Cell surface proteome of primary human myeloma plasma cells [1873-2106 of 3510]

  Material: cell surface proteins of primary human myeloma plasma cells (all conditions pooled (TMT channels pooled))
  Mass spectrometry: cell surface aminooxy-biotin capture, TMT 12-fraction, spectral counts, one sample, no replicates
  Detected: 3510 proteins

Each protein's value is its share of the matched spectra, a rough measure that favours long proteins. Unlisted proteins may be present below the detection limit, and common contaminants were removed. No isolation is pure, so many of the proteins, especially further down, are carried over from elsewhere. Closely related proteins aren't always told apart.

Coiled-coil and C2 domain-containing protein 1A (CC2D1A) [Q6P1N0]: 0.013%, annotated in: cytoplasm and nucleus; Single Ig IL-1-related receptor (SIGIRR) [Q6IA17]: 0.013%, annotated in: membrane; OTU domain-containing protein 7B (OTUD7B) [Q6GQQ9]: 0.013%, annotated in: cytoplasm and nucleus; FYVE, RhoGEF and PH domain-containing protein 3 (FGD3) [Q5JSP0]: 0.013%, annotated in: cytoplasm and cytoskeleton; La-related protein 7 (LARP7) [Q4G0J3]: 0.013%, annotated in: nucleus and nucleoplasm; Pleckstrin homology domain-containing family N member 1 (PLEKHN1) [Q494U1]: 0.013%, annotated in: cell membrane and mitochondrion; Girdin (CCDC88A) [Q3V6T2]: 0.013%, annotated in: cell membrane and cytoplasm; NADH dehydrogenase [ubiquinone] 1 alpha subcomplex subunit 9, mitochondrial (NDUFA9) [Q16795]: 0.013%, annotated in: mitochondrion; Serine/threonine-protein kinase STK11 (STK11) [Q15831]: 0.013%, annotated in: nucleus and cytoplasm; Rho guanine nucleotide exchange factor 6 (ARHGEF6) [Q15052]: 0.013%, annotated in: cell projection and lamellipodium; Major vault protein (MVP) [Q14764]: 0.013%, annotated in: cytoplasm and nucleus; Ubiquitin-associated protein 2-like (UBAP2L) [Q14157]: 0.013%, annotated in: nucleus and chromosome; Lupus La protein (SSB) [P05455]: 0.013%, annotated in: nucleus; Protocadherin-11 X-linked (PCDH11X) [Q9BZA7]: 0.013%, annotated in: cell membrane; Beta-hexosaminidase subunit alpha (HEXA) [P06865]: 0.013%, annotated in: lysosome; Ras-related protein Rab-10 (RAB10) [P61026]: 0.013%, annotated in: cytoplasmic vesicle membrane and Golgi; Proteasome subunit alpha type-4 (PSMA4) [P25789]: 0.013%, annotated in: cytoplasm and nucleus; Spermidine synthase (SRM) [P19623]: 0.013%; Cytohesin-1 (CYTH1) [Q15438]: 0.013%, annotated in: cell membrane and cytoplasm; Plasminogen (PLG) [P00747]: 0.013%, annotated in: secreted; Serine/arginine-rich splicing factor 10 (SRSF10) [O75494]: 0.013%, annotated in: nucleus and cytoplasm; ATPase GET3 (GET3) [O43681]: 0.013%, annotated in: cytoplasm and endoplasmic reticulum; Acidic fibroblast growth factor intracellular-binding protein (FIBP) [O43427]: 0.013%, annotated in: nucleus and endomembrane system; Immunoglobulin heavy constant delta (IGHD) [P01880]: 0.013%, annotated in: secreted and cell membrane; Phosphoacetylglucosamine mutase (PGM3) [O95394]: 0.013%; Beta-2-syntrophin (SNTB2) [Q13425]: 0.013%, annotated in: membrane and cytoplasmic vesicle; Tyrosine-protein kinase Yes (YES1) [P07947]: 0.013%, annotated in: cell membrane and cytoplasm; Inactive phospholipase C-like protein 1 (PLCL1) [Q15111]: 0.013%, annotated in: cytoplasm; Electrogenic aspartate/glutamate antiporter SLC25A13, mitochondrial (SLC25A13) [Q9UJS0]: 0.013%, annotated in: mitochondrion.
CLIP-associating protein 1 (CLASP1) [Q7Z460]: 0.013%, annotated in: cytoplasm and cytoskeleton; Ephrin type-A receptor 4 (EPHA4) [P54764]: 0.013%, annotated in: cell membrane and cell projection; Vesicle-associated membrane protein-associated protein B/C (VAPB) [O95292]: 0.013%, annotated in: endoplasmic reticulum; Tyrosine-protein kinase Fer (FER) [P16591]: 0.013%, annotated in: cytoplasm and cytoskeleton; T-cell differentiation antigen CD6 (CD6) [P30203]: 0.013%, annotated in: cell membrane and secreted; Bifunctional purine biosynthesis protein ATIC (ATIC) [P31939]: 0.013%, annotated in: cytoplasm and cytosol; Sodium/calcium exchanger 1 (SLC8A1) [P32418]: 0.013%, annotated in: cell membrane; Bone morphogenetic protein receptor type-1A (BMPR1A) [P36894]: 0.013%, annotated in: cell membrane and cell surface; NADH dehydrogenase [ubiquinone] iron-sulfur protein 2, mitochondrial (NDUFS2) [O75306]: 0.013%, annotated in: mitochondrion; E3 ubiquitin-protein ligase MGRN1 (MGRN1) [O60291]: 0.013%, annotated in: early endosome and cytoplasm; Thioredoxin-like protein 1 (TXNL1) [O43396]: 0.013%, annotated in: cytoplasm and nucleus; Phosphoribosylformylglycinamidine synthase (PFAS) [O15067]: 0.013%, annotated in: cytoplasm; AH receptor-interacting protein (AIP) [O00170]: 0.013%, annotated in: cytoplasm; Sorting nexin-5 (SNX5) [Q9Y5X3]: 0.013%, annotated in: endosome and early endosome; Nck-associated protein 1 (NCKAP1) [Q9Y2A7]: 0.013%, annotated in: cell membrane and cell projection; Heterogeneous nuclear ribonucleoprotein A/B (HNRNPAB) [Q99729]: 0.013%, annotated in: nucleus and cytoplasm; ATP-binding cassette sub-family C member 10 (ABCC10) [Q5T3U5]: 0.013%, annotated in: cell membrane and basolateral cell membrane; RNA cytosine C(5)-methyltransferase NSUN2 (NSUN2) [Q08J23]: 0.013%, annotated in: nucleus and nucleolus; Small ribosomal subunit protein eS7 (RPS7) [P62081]: 0.013%, annotated in: cytoplasm and cytoskeleton; Succinyl-CoA:3-ketoacid coenzyme A transferase 1, mitochondrial (OXCT1) [P55809]: 0.013%, annotated in: mitochondrion; Platelet-activating factor acetylhydrolase IB subunit beta (PAFAH1B1) [P43034]: 0.013%, annotated in: cytoplasm and cytoskeleton; Malate dehydrogenase, cytoplasmic (MDH1) [P40925]: 0.013%, annotated in: cytoplasm and cytosol; Integrin alpha-X (ITGAX) [P20702]: 0.013%, annotated in: membrane; Small ribosomal subunit protein uS10 (RPS20) [P60866]: 0.011%, annotated in: cytoplasm; Glutaredoxin-1 (GLRX) [P35754]: 0.011%, annotated in: cytoplasm; Apolipoprotein E (APOE) [P02649]: 0.011%, annotated in: secreted and extracellular space; Large ribosomal subunit protein uL14 (RPL23) [P62829]: 0.011%, annotated in: cytoplasm; Calpain small subunit 1 (CAPNS1) [P04632]: 0.011%, annotated in: cytoplasm and cell membrane; MHC class I polypeptide-related sequence A (MICA) [Q29983]: 0.011%, annotated in: cell membrane and cytoplasm.
S-geranylgeranyl-glutathione receptor P2RY8 (P2RY8) [Q86VZ1]: 0.011%, annotated in: cell membrane; Protein unc-93 homolog B1 (UNC93B1) [Q9H1C4]: 0.011%, annotated in: endoplasmic reticulum and endosome; Mucin-1 (MUC1) [P15941]: 0.011%, annotated in: apical cell membrane and secreted; C-C chemokine receptor type 2 (CCR2) [P41597]: 0.011%, annotated in: cell membrane; Diamine oxidase [copper-containing] (AOC1) [P19801]: 0.011%, annotated in: secreted and extracellular space; Dolichol-phosphate mannosyltransferase subunit 1 (DPM1) [O60762]: 0.011%, annotated in: endoplasmic reticulum; ADP-ribosylation factor 3 (ARF3) [P61204]: 0.011%, annotated in: Golgi and cytoplasm; Phosphatidylinositol 5-phosphate 4-kinase type-2 alpha (PIP4K2A) [P48426]: 0.011%, annotated in: cell membrane and nucleus; Fructose-bisphosphate aldolase C (ALDOC) [P09972]: 0.011%; Isocitrate dehydrogenase [NAD] subunit gamma, mitochondrial (IDH3G) [P51553]: 0.011%, annotated in: mitochondrion; Large ribosomal subunit protein eL14 (RPL14) [P50914]: 0.011%, annotated in: cytoplasm; Protoporphyrinogen oxidase (PPOX) [P50336]: 0.011%, annotated in: mitochondrion; Crk-like protein (CRKL) [P46109]: 0.011%; Short/branched chain specific acyl-CoA dehydrogenase, mitochondrial (ACADSB) [P45954]: 0.011%, annotated in: mitochondrion; Oxygen-dependent coproporphyrinogen-III oxidase, mitochondrial (CPOX) [P36551]: 0.011%, annotated in: mitochondrion; Dipeptidyl peptidase 4 (DPP4) [P27487]: 0.011%, annotated in: secreted and cell membrane; Muscarinic acetylcholine receptor M3 (CHRM3) [P20309]: 0.011%, annotated in: cell membrane and postsynaptic cell membrane; Arylsulfatase A (ARSA) [P15289]: 0.011%, annotated in: endoplasmic reticulum and lysosome; Poliovirus receptor (PVR) [P15151]: 0.011%, annotated in: cell membrane and secreted; Small nuclear ribonucleoprotein-associated proteins B and B' (SNRPB) [P14678]: 0.011%, annotated in: cytoplasm and cytosol; Vitamin K-dependent protein S (PROS1) [P07225]: 0.011%, annotated in: secreted; Tetraspanin-31 (TSPAN31) [Q12999]: 0.011%, annotated in: membrane; Ribosomal protein S6 kinase alpha-3 (RPS6KA3) [P51812]: 0.011%, annotated in: nucleus and cytoplasm; Adenosine deaminase (ADA) [P00813]: 0.011%, annotated in: cell membrane and cell junction; Caprin-1 (CAPRIN1) [Q14444]: 0.011%, annotated in: cytoplasm and cytoplasmic ribonucleoprotein granule; Thioredoxin-related transmembrane protein 2 (TMX2) [Q9Y320]: 0.011%, annotated in: endoplasmic reticulum and mitochondrion; Apoptosis-associated speck-like protein containing a CARD (PYCARD) [Q9ULZ3]: 0.011%, annotated in: cytoplasm and inflammasome; Interleukin-36 gamma (IL36G) [Q9NZH8]: 0.011%, annotated in: cytoplasm and secreted; Peptidyl-prolyl cis-trans isomerase FKBP11 (FKBP11) [Q9NYL4]: 0.011%, annotated in: membrane.
Transmembrane protein 106B (TMEM106B) [Q9NUM4]: 0.011%, annotated in: late endosome membrane and lysosome; Alpha-1,2-mannosyltransferase ALG9 (ALG9) [Q9H6U8]: 0.011%, annotated in: endoplasmic reticulum; Linker for activation of T-cells family member 2 (LAT2) [Q9GZY6]: 0.011%, annotated in: cell membrane; ADP-ribose glycohydrolase MACROD1 (MACROD1) [Q9BQ69]: 0.011%, annotated in: nucleus; Ubiquitin thioesterase OTUB1 (OTUB1) [Q96FW1]: 0.011%, annotated in: cytoplasm; Cyclin-Y (CCNY) [Q8ND76]: 0.011%, annotated in: cell membrane and nucleus; Transmembrane protein adipocyte-associated 1 (TPRA1) [Q86W33]: 0.011%, annotated in: membrane; Catechol O-methyltransferase domain-containing protein 1 (COMTD1) [Q86VU5]: 0.011%, annotated in: membrane; F-box only protein 50 (NCCRP1) [Q6ZVX7]: 0.011%, annotated in: cytoplasm; Single-stranded DNA-binding protein, mitochondrial (SSBP1) [Q04837]: 0.011%, annotated in: mitochondrion; Eukaryotic translation initiation factor 3 subunit K (EIF3K) [Q9UBQ5]: 0.011%, annotated in: nucleus and cytoplasm; Caveolin-1 (CAV1) [Q03135]: 0.011%, annotated in: Golgi and cell membrane; Glutathione S-transferase omega-1 (GSTO1) [P78417]: 0.011%, annotated in: cytoplasm and cytosol; Ubiquitin-conjugating enzyme E2 L3 (UBE2L3) [P68036]: 0.011%, annotated in: nucleus and cytoplasm; Large ribosomal subunit protein eL32 (RPL32) [P62910]: 0.011%, annotated in: cytoplasm; Ubiquitin-conjugating enzyme E2 N (UBE2N) [P61088]: 0.011%, annotated in: nucleus and cytoplasm; Rho GDP-dissociation inhibitor 2 (ARHGDIB) [P52566]: 0.011%, annotated in: cytoplasm and cytosol; Cytochrome b-245 light chain (CYBA) [P13498]: 0.011%, annotated in: cell membrane; Leukocyte immunoglobulin-like receptor subfamily A member 1 (LILRA1) [O75019]: 0.011%, annotated in: membrane; Ras-related protein Rab-13 (RAB13) [P51153]: 0.011%, annotated in: cell membrane and cytoplasmic vesicle membrane; Golgi phosphoprotein 3-like (GOLPH3L) [Q9H4A5]: 0.011%, annotated in: Golgi; Small acidic protein (SMAP) [O00193]: 0.011%; Cytochrome c oxidase subunit NDUFA4 (NDUFA4) [O00483]: 0.011%, annotated in: mitochondrion; Proteasome subunit alpha type-7 (PSMA7) [O14818]: 0.011%, annotated in: cytoplasm and nucleus; Eukaryotic translation initiation factor 3 subunit L (EIF3L) [Q9Y262]: 0.011%, annotated in: cytoplasm; Transmembrane protein 245 (TMEM245) [Q9H330]: 0.011%, annotated in: membrane; Importin subunit alpha-1 (KPNA2) [P52292]: 0.011%, annotated in: cytoplasm and nucleus; Solute carrier organic anion transporter family member 4C1 (SLCO4C1) [Q6ZQN7]: 0.011%, annotated in: basolateral cell membrane; Dipeptidyl peptidase 1 (CTSC) [P53634]: 0.011%, annotated in: lysosome.
IST1 homolog (IST1) [P53990]: 0.011%, annotated in: cytoplasmic vesicle and cytoplasm; Small ribosomal subunit protein eS25 (RPS25) [P62851]: 0.011%, annotated in: cytoplasm; Neutrophil gelatinase-associated lipocalin (LCN2) [P80188]: 0.011%, annotated in: secreted and cytoplasmic granule lumen; Hydroxymethylglutaryl-CoA synthase, cytoplasmic (HMGCS1) [Q01581]: 0.011%, annotated in: cytoplasm; Procollagen-lysine,2-oxoglutarate 5-dioxygenase 1 (PLOD1) [Q02809]: 0.011%, annotated in: rough endoplasmic reticulum membrane; Bifunctional coenzyme A synthase (COASY) [Q13057]: 0.011%, annotated in: cytoplasm and mitochondrion; Interferon-induced protein with tetratricopeptide repeats 5 (IFIT5) [Q13325]: 0.011%, annotated in: cell projection and ruffle membrane; Mitochondrial inner membrane protein OXA1L (OXA1L) [Q15070]: 0.011%, annotated in: mitochondrion; Mitochondrial import inner membrane translocase subunit TIM50 (TIMM50) [Q3ZCQ8]: 0.011%, annotated in: mitochondrion and nucleus; Fibronectin type III domain-containing protein 3B (FNDC3B) [Q53EP0]: 0.011%, annotated in: membrane; Serine/threonine-protein phosphatase 6 regulatory subunit 3 (PPP6R3) [Q5H9R7]: 0.011%, annotated in: cytoplasm and nucleus; Armadillo repeat-containing protein 6 (ARMC6) [Q6NXE6]: 0.011%; Fc receptor-like A (FCRLA) [Q7L513]: 0.011%, annotated in: cytoplasm; Ester hydrolase C11orf54 (C11orf54) [Q9H0W9]: 0.011%, annotated in: nucleus and cytoplasm; Lipolysis-stimulated lipoprotein receptor (LSR) [Q86X29]: 0.011%, annotated in: cell membrane and cell junction; Calcium/calmodulin-dependent protein kinase type 1D (CAMK1D) [Q8IU85]: 0.011%, annotated in: cytoplasm and nucleus; RELT-like protein 1 (RELL1) [Q8IUW5]: 0.011%, annotated in: cell membrane; Inactive C-alpha-formylglycine-generating enzyme 2 (SUMF2) [Q8NBJ7]: 0.011%, annotated in: endoplasmic reticulum; Calcium uniporter protein, mitochondrial (MCU) [Q8NE86]: 0.011%, annotated in: mitochondrion; Tetraspanin-14 (TSPAN14) [Q8NG11]: 0.011%, annotated in: cell membrane; Hamartin (TSC1) [Q92574]: 0.011%, annotated in: lysosome and cytoplasm; Actin-related protein 2/3 complex subunit 1A (ARPC1A) [Q92747]: 0.011%, annotated in: cytoplasm and cytoskeleton; 5'-3' exonuclease PLD4 (PLD4) [Q96BZ4]: 0.011%, annotated in: endoplasmic reticulum and Golgi; UDP-sugar transporter protein SLC35A5 (SLC35A5) [Q9BS91]: 0.011%, annotated in: Golgi; Receptor for retinol uptake STRA6 (STRA6) [Q9BX79]: 0.011%, annotated in: cell membrane; UL16-binding protein 3 (ULBP3) [Q9BZM4]: 0.011%, annotated in: cell membrane; Protein tweety homolog 3 (TTYH3) [Q9C0H2]: 0.011%, annotated in: cell membrane; Superoxide dismutase [Cu-Zn] (SOD1) [P00441]: 0.011%, annotated in: cytoplasm and nucleus; Heterogeneous nuclear ribonucleoprotein A3 (HNRNPA3) [P51991]: 0.011%, annotated in: nucleus.
Melanoma-associated antigen C1 (MAGEC1) [O60732]: 0.011%, annotated in: cytoplasm; Nuclear pore complex protein Nup205 (NUP205) [Q92621]: 0.011%, annotated in: nucleus and nuclear pore complex; Meckelin (TMEM67) [Q5HYA8]: 0.011%, annotated in: cell membrane and endoplasmic reticulum; Solute carrier family 45 member 4 (SLC45A4) [Q5BKX6]: 0.011%, annotated in: membrane; Hydroxyacyl-coenzyme A dehydrogenase, mitochondrial (HADH) [Q16836]: 0.011%, annotated in: mitochondrion; Thiosulfate sulfurtransferase (TST) [Q16762]: 0.011%, annotated in: mitochondrion; Diacylglycerol kinase delta (DGKD) [Q16760]: 0.011%, annotated in: membrane and clathrin-coated pit; Fascin (FSCN1) [Q16658]: 0.011%, annotated in: cytoplasm and cytosol; Drebrin (DBN1) [Q16643]: 0.011%, annotated in: cytoplasm and cell projection; CD226 antigen (CD226) [Q15762]: 0.011%, annotated in: cell membrane; Conserved oligomeric Golgi complex subunit 2 (COG2) [Q14746]: 0.011%, annotated in: Golgi; Src substrate cortactin (CTTN) [Q14247]: 0.011%, annotated in: cytoplasm and cytoskeleton; Rap guanine nucleotide exchange factor 1 (RAPGEF1) [Q13905]: 0.011%, annotated in: early endosome; Kinesin light chain 1 (KLC1) [Q07866]: 0.011%, annotated in: cell projection and growth cone; Amyloid beta precursor like protein 2 (APLP2) [Q06481]: 0.011%, annotated in: cell membrane and nucleus; Peptidyl-prolyl cis-trans isomerase FKBP4 (FKBP4) [Q02790]: 0.011%, annotated in: cytoplasm and cytosol; AMP deaminase 2 (AMPD2) [Q01433]: 0.011%; Calcium-transporting ATPase type 2C member 1 (ATP2C1) [P98194]: 0.011%, annotated in: Golgi; Small ribosomal subunit protein uS13 (RPS18) [P62269]: 0.011%, annotated in: cytoplasm; 26S proteasome regulatory subunit 8 (PSMC5) [P62195]: 0.011%, annotated in: cytoplasm and nucleus; NEDD8-conjugating enzyme Ubc12 (UBE2M) [P61081]: 0.011%; Integrin alpha-1 (ITGA1) [P56199]: 0.011%, annotated in: membrane; Glia maturation factor gamma (GMFG) [O60234]: 0.011%; Queuosine 5'-phosphate N-glycosylase/hydrolase (QNG1) [Q5T6V5]: 0.011%; Pre-mRNA-splicing factor 38B (PRPF38B) [Q5VTL8]: 0.011%, annotated in: nucleus; Phostensin (PPP1R18) [Q6NYC8]: 0.011%, annotated in: cytoplasm and cytoskeleton; DnaJ homolog subfamily C member 10 (DNAJC10) [Q8IXB1]: 0.011%, annotated in: endoplasmic reticulum; Cell adhesion molecule 4 (CADM4) [Q8NFZ8]: 0.011%, annotated in: membrane; F-box only protein 22 (FBXO22) [Q8NEZ5]: 0.011%, annotated in: cytoplasm and nucleus.
NHL repeat-containing protein 2 (NHLRC2) [Q8NBF2]: 0.011%, annotated in: cytoplasm and cytosol; Mixed lineage kinase domain-like protein (MLKL) [Q8NB16]: 0.011%, annotated in: cytoplasm and cell membrane; Transmembrane protein 156 (TMEM156) [Q8N614]: 0.011%, annotated in: membrane; Fibroblast growth factor receptor-like 1 (FGFRL1) [Q8N441]: 0.011%, annotated in: membrane; Large neutral amino acids transporter small subunit 4 (SLC43A2) [Q8N370]: 0.011%, annotated in: cell membrane and basolateral cell membrane; Glycerol-3-phosphate dehydrogenase 1-like protein (GPD1L) [Q8N335]: 0.011%, annotated in: cytoplasm; Nuclear pore complex protein Nup93 (NUP93) [Q8N1F7]: 0.011%, annotated in: nucleus and nuclear pore complex; Calcium homeostasis endoplasmic reticulum protein (CHERP) [Q8IWX8]: 0.011%, annotated in: cytoplasm and perinuclear region; Lysophospholipid acyltransferase 5 (LPCAT3) [Q6P1A2]: 0.011%, annotated in: endoplasmic reticulum; Dynein axonemal assembly factor 5 (DNAAF5) [Q86Y56]: 0.011%, annotated in: cytoplasm and dynein axonemal particle; Xylosyltransferase 1 (XYLT1) [Q86Y38]: 0.011%, annotated in: Golgi and secreted; Glucocorticoid-induced transcript 1 protein (GLCCI1) [Q86VQ1]: 0.011%; Zinc finger CCCH domain-containing protein 18 (ZC3H18) [Q86VM9]: 0.011%, annotated in: nucleus; Autophagy-related protein 9A (ATG9A) [Q7Z3C6]: 0.011%, annotated in: preautophagosomal structure membrane and cytoplasmic vesicle; Inhibitor of nuclear factor kappa-B kinase-interacting protein (IKBIP) [Q70UQ0]: 0.011%, annotated in: endoplasmic reticulum; Tripartite motif-containing protein 72 (TRIM72) [Q6ZMU5]: 0.011%, annotated in: cell membrane and sarcolemma; Nicotinate phosphoribosyltransferase (NAPRT) [Q6XQN6]: 0.011%, annotated in: cytoplasm and cytosol; Transmembrane and coiled-coil domain-containing protein 3 (TMCO3) [Q6UWJ1]: 0.011%, annotated in: membrane; Cathelicidin antimicrobial peptide (CAMP) [P49913]: 0.011%, annotated in: secreted and vesicle; MAP kinase-activated protein kinase 2 (MAPKAPK2) [P49137]: 0.011%, annotated in: cytoplasm and nucleus; 26S proteasome non-ATPase regulatory subunit 8 (PSMD8) [P48556]: 0.011%; Ubiquitin carboxyl-terminal hydrolase 15 (USP15) [Q9Y4E8]: 0.011%, annotated in: cytoplasm and nucleus; Chloride intracellular channel protein 2 (CLIC2) [O15247]: 0.011%, annotated in: cytoplasm and membrane; Rho guanine nucleotide exchange factor 11 (ARHGEF11) [O15085]: 0.011%, annotated in: cytoplasm and membrane; Transcription elongation regulator 1 (TCERG1) [O14776]: 0.011%, annotated in: nucleus; Copper chaperone for superoxide dismutase (CCS) [O14618]: 0.011%, annotated in: cytoplasm; Coatomer subunit epsilon (COPE) [O14579]: 0.011%, annotated in: cytoplasm and Golgi; Agrin (AGRN) [O00468]: 0.011%, annotated in: secreted and extracellular space; 26S proteasome non-ATPase regulatory subunit 11 (PSMD11) [O00231]: 0.011%, annotated in: nucleus and cytoplasm.
Endosome/lysosome-associated apoptosis and autophagy regulator family member 2 (ELAPOR2) [A8MWY0]: 0.011%, annotated in: cell membrane; Rho GTPase-activating protein 42 (ARHGAP42) [A6NI28]: 0.011%; Leucine-rich repeats and immunoglobulin-like domains protein 1 (LRIG1) [Q96JA1]: 0.011%, annotated in: cell membrane; Neural cell adhesion molecule 2 (NCAM2) [O15394]: 0.011%, annotated in: cell membrane; Polypeptide N-acetylgalactosaminyltransferase 6 (GALNT6) [Q8NCL4]: 0.011%, annotated in: Golgi; Sterile alpha motif domain-containing protein 9 (SAMD9) [Q5K651]: 0.011%, annotated in: cytoplasm; V-type proton ATPase 116 kDa subunit a 3 (TCIRG1) [Q13488]: 0.011%, annotated in: membrane; Prostaglandin G/H synthase 2 (PTGS2) [P35354]: 0.011%, annotated in: microsome membrane and endoplasmic reticulum; Anthrax toxin receptor 1 (ANTXR1) [Q9H6X2]: 0.011%, annotated in: cell membrane and cell projection; Protein phosphatase 1 regulatory subunit 29 (ELFN2) [Q5R3F8]: 0.011%, annotated in: membrane; Protein transport protein Sec23A (SEC23A) [Q15436]: 0.011%, annotated in: cytoplasmic vesicle and copii-coated vesicle membrane; Eukaryotic initiation factor 4A-III (EIF4A3) [P38919]: 0.011%, annotated in: nucleus and cytoplasm; Eukaryotic initiation factor 4A-II (EIF4A2) [Q14240]: 0.011%; Serine palmitoyltransferase 1 (SPTLC1) [O15269]: 0.011%, annotated in: endoplasmic reticulum; Syntaxin-7 (STX7) [O15400]: 0.011%, annotated in: early endosome membrane; ATP-dependent DNA helicase Q1 (RECQL) [P46063]: 0.011%, annotated in: nucleus; Creatine kinase U-type, mitochondrial (CKMT1A) [P12532]: 0.011%, annotated in: mitochondrion; 26S proteasome regulatory subunit 6B (PSMC4) [P43686]: 0.011%, annotated in: cytoplasm and nucleus; Vitamin K-dependent gamma-carboxylase (GGCX) [P38435]: 0.011%, annotated in: endoplasmic reticulum; Thioredoxin-dependent peroxide reductase, mitochondrial (PRDX3) [P30048]: 0.011%, annotated in: mitochondrion and cytoplasm; Activin receptor type-2A (ACVR2A) [P27037]: 0.011%, annotated in: cell membrane; Isovaleryl-CoA dehydrogenase, mitochondrial (IVD) [P26440]: 0.011%, annotated in: mitochondrion; Probable ATP-dependent RNA helicase DDX6 (DDX6) [P26196]: 0.011%, annotated in: cytoplasm and p-body; Cyclin-dependent kinase 11B (CDK11B) [P21127]: 0.011%, annotated in: cytoplasm and nucleus; Acylamino-acid-releasing enzyme (APEH) [P13798]: 0.011%, annotated in: cytoplasm; Xaa-Pro dipeptidase (PEPD) [P12955]: 0.011%; T-cell surface glycoprotein CD5 (CD5) [P06127]: 0.011%, annotated in: cell membrane; Zinc finger ZZ-type and EF-hand domain-containing protein 1 (ZZEF1) [O43149]: 0.011%; Eukaryotic translation initiation factor 2 subunit 1 (EIF2S1) [P05198]: 0.011%, annotated in: cytoplasm and stress granule.
Histidine-rich glycoprotein (HRG) [P04196]: 0.011%, annotated in: secreted; Tissue alpha-L-fucosidase (FUCA1) [P04066]: 0.011%, annotated in: lysosome.